# LOC100777232 Translocon-associated protein subunit alpha, Glycine max

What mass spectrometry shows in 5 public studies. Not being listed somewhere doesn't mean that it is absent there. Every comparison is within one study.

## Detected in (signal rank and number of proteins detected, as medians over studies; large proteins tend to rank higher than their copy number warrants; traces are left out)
- miso (microbial community with Glycine max) — #250 of 1200 (1 study)
- tofu — #450 of 1300 (1 study)
- alternative protein food — #840 of 4300 (1 study)
- root — #1200 of 5500 (1 study)
- tempeh (microbial community with Glycine max) — #660 of 1100 (1 study)
- radicle — #1300 of 3100 (1 study)
- leaf — #3500 of 7200 (1 study)